== 5565544 (ADP/ATP translocase) in Aedes aegypti ==

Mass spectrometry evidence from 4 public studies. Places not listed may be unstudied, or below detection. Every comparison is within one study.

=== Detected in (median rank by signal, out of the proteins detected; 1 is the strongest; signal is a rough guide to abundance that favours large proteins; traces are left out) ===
- midgut: rank 11 of 2900 (1 study)
- testis (Aedes aegypti with Wolbachia pipientis): rank 42 of 2400 (1 study)
- embryo (Aedes aegypti with Wolbachia pipientis): rank 43 of 1000 (1 study)
- Aag-2 cells: rank 63 of 1400 (1 study)
- Aag-2 cells (Aedes aegypti with Chikungunya virus): rank 63 of 1300 (1 study)
- larva: rank 160 of 860 (1 study)
- adult female: rank 150 of 450 (1 study)